**uroc1 Urocanate hydratase in Danio rerio**

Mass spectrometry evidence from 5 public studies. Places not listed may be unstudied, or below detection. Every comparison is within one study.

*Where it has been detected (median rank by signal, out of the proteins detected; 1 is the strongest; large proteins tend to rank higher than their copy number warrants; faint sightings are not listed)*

gut; rank 150 of 480 (1 study)
liver; rank 400 of 3000 (2 studies)
larva; rank 2000 of 6000 (1 study)
embryo; rank 2900 of 7700 (1 study)

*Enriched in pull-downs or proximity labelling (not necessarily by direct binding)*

AHA-labeled (12 h, day) vs unlabeled control — BONCAT (DBCO-agarose click) pull-downs from whole zebrafish larvae — 4.6x (n=3)